# RHTO_00747 – Allergen in Rhodotorula toruloides [M7XQI3]

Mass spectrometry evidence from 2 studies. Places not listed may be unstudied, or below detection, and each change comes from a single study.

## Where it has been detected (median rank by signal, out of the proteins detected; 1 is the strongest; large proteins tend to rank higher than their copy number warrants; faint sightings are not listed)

- cultured cells; #470 of 2000 (1 study)

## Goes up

- Rhodotorula toruloides cells grown on xylose in batch bioreactors | 120 h stationary phase vs 48 h exponential phase | 19× (n=3)
- Rhodotorula toruloides cells grown on xylose in batch bioreactors | 168 h late stationary phase vs 48 h exponential phase | 24× (n=3)

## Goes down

- Rhodotorula toruloides cells grown on xylose in batch bioreactors | light irradiation vs reference conditions, both at 120 h | 2× (n=3)